## Kinesin family member 1C (KIF1C), Sus scrofa

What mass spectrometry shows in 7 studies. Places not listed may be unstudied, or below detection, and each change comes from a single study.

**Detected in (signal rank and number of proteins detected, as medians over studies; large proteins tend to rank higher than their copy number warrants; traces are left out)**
• pancreatic ductal organoids | #2500 of 8300 (1 study)
• left ventricle | #2400 of 5000 (1 study)
• right ventricle | #2500 of 5000 (1 study)
• pancreas | #2900 of 6900 (1 study)
• left atrium | #2700 of 5200 (1 study)
• right atrium | #2700 of 5200 (1 study)
• anterior pituitary cells | #3500 of 6400 (1 study)
• caudate nucleus | #3200 of 5100 (1 study)
• lung | #3500 of 6100 (1 study)
• liver | #3800 of 5600 (1 study)